== Ferulic acid methyl ester ==

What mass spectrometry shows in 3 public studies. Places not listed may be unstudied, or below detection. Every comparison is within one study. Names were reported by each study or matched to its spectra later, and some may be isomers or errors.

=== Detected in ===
- fruit (Eriobotrya japonica); 1 study
- cecal contents (Mus musculus); 1 study
- cecal contents (Mus musculus with Eggerthella lenta); 1 study
- large intestine contents (Mus musculus); 1 study
- large intestine contents (Mus musculus with Eggerthella lenta); 1 study
- small intestine contents (Mus musculus); 1 study
- small intestine contents (Mus musculus with Eggerthella lenta); 1 study
- fruit (Prunus armeniaca); 1 study